# LINE-1 ORF1p immunoprecipitation from a human colorectal Krukenberg tumor of the ovary, compared with a mouse IgG control

LINE-1 is the main active retrotransposon in the human genome. Its ORF1p protein is an RNA-binding protein that is often expressed in carcinomas, where it forms ribonucleoprotein particles with L1 RNA. Here ORF1p was captured with a monoclonal antibody from cryomilled tissue of a colorectal cancer that had spread to the ovary (a Krukenberg tumor), with RNase inhibitor present during extraction and washing. The capture was compared with a mock capture using nonspecific mouse IgG on the same extract.

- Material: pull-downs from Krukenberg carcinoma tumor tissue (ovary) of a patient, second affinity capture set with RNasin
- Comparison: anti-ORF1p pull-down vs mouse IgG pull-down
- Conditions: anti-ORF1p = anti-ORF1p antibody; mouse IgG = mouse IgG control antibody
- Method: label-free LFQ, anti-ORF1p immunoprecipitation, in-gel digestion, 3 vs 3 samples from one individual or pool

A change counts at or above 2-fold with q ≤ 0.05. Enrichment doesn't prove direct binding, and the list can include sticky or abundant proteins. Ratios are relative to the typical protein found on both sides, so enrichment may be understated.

Of 368 proteins compared, 65 were enriched.

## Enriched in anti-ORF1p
- PABPC1/PABPC3 (Polyadenylate-binding protein 1): 110-fold, 3/3 agree
- GNL3 (Guanine nucleotide-binding protein-like 3): 86-fold, 3/3 agree
- RPL10 (Large ribosomal subunit protein uL16): 37-fold, 3/3 agree
- RPL27A (Large ribosomal subunit protein uL15): 20-fold, 3/3 agree
- YBX1 (Y-box-binding protein 1): 14-fold, 3/3 agree
- RPL17 (Large ribosomal subunit protein uL22): 11-fold, 3/3 agree
- RPL24 (Large ribosomal subunit protein eL24): 9.1-fold, 3/3 agree
- RPS9 (Small ribosomal subunit protein uS4): 8.6-fold, 3/3 agree
- RPL13 (Large ribosomal subunit protein eL13): 8.3-fold, 3/3 agree
- NSA2 (Ribosome biogenesis protein NSA2 homolog): 8.2-fold, 3/3 agree
- RPS8 (Small ribosomal subunit protein eS8): 7.2-fold, 3/3 agree
- RPS23 (Small ribosomal subunit protein uS12): 7.1-fold, 3/3 agree
- RPL8 (Large ribosomal subunit protein uL2): 6.2-fold, 3/3 agree
- RPL36AL (Ribosomal protein eL42-like): 5.8-fold, 3/3 agree
- HNRNPUL1 (Heterogeneous nuclear ribonucleoprotein U-like protein 1): 5.2-fold, 3/3 agree
- RPS6 (Small ribosomal subunit protein eS6): 5.2-fold, 3/3 agree
- RALY (RNA-binding protein Raly): 4.7-fold, 3/3 agree
- MMTAG2 (Multiple myeloma tumor-associated protein 2): 4.3-fold, 3/3 agree
- HNRNPC/HNRNPCL4/HNRNPCL1/… (Heterogeneous nuclear ribonucleoproteins C1/C2): 3.5-fold, 3/3 agree
- RPS11 (Small ribosomal subunit protein uS17): 3.3-fold, 3/3 agree
- RPL3 (Large ribosomal subunit protein uL3): 3.1-fold, 3/3 agree
- TAF8 (Transcription initiation factor TFIID subunit 8): 3-fold, 3/3 agree
- ZCCHC17 (Zinc finger CCHC domain-containing protein 17): 3-fold, 3/3 agree
- RPS13 (Small ribosomal subunit protein uS15): 2.9-fold, 3/3 agree
- RPS4X (Small ribosomal subunit protein eS4, X isoform): 2.9-fold, 3/3 agree
- RP9 (Retinitis pigmentosa 9 protein): 2.8-fold, 3/3 agree
- RPL27 (Large ribosomal subunit protein eL27): 2.6-fold, 3/3 agree
- CP (Ceruloplasmin): 2.6-fold, 3/3 agree
- BRD9 (Bromodomain-containing protein 9): 2.4-fold, 3/3 agree
- TAF6 (Transcription initiation factor TFIID subunit 6): 2.2-fold, 3/3 agree
- TAF2 (Transcription initiation factor TFIID subunit 2): 2.1-fold, 3/3 agree

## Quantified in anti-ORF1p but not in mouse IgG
- L1RE1 (LINE-1 retrotransposable element ORF1 protein): 3/3 replicates
- ORF1P.122: 3/3 replicates
- PAWR (PRKC apoptosis WT1 regulator protein): 3/3 replicates
- ORF1P.77: 3/3 replicates
- ORF1P.45: 3/3 replicates
- ORF1P.111: 3/3 replicates
- RO60 (RNA-binding protein RO60): 3/3 replicates
- ORF1P.76: 3/3 replicates
- RPL19 (Large ribosomal subunit protein eL19): 3/3 replicates
- MOV10 (Helicase MOV-10): 3/3 replicates
- ORF1P.60: 3/3 replicates
- ORF1P.110: 3/3 replicates
- PABPC4 (Polyadenylate-binding protein 4): 3/3 replicates
- ORF1P.56: 3/3 replicates
- ORF1P.102: 3/3 replicates
- L1TD1 (LINE-1 type transposase domain-containing protein 1): 3/3 replicates
- ORF1P.96: 3/3 replicates
- ORF1P.55: 3/3 replicates
- ORF1P.69: 3/3 replicates
- ORF1P.46: 3/3 replicates
- ORF1P.13: 3/3 replicates
- RPS3A (Small ribosomal subunit protein eS1): 3/3 replicates
- CORO1A (Coronin-1A): 3/3 replicates
- ORF1P.35: 3/3 replicates
- TXN (Thioredoxin): 3/3 replicates
- MDK (Midkine): 3/3 replicates
- RPL13A/RPL13AP3 (Large ribosomal subunit protein uL13): 3/3 replicates
- BRD7 (Bromodomain-containing protein 7): 3/3 replicates
- UPF1 (Regulator of nonsense transcripts 1): 3/3 replicates
- TCOF1 (Treacle protein): 3/3 replicates
- RPL18 (Large ribosomal subunit protein eL18): 3/3 replicates
- ORF1P.79: 3/3 replicates
- LARP1 (La-related protein 1): 3/3 replicates
- TAF10 (Transcription initiation factor TFIID subunit 10): 3/3 replicates

Besides ORF1p itself, detected as several locus-specific sequence variants, the enriched proteins include cytoplasmic poly(A)-binding proteins PABPC1 and PABPC4, the helicase MOV10 and many ribosomal proteins. These are RNA-associated proteins that fit capture of intact L1 ribonucleoprotein particles. Because RNase inhibitor was present, some partners may be bridged through RNA rather than bound directly. The three replicates in each group are repeat captures from one patient's tumor, not separate individuals.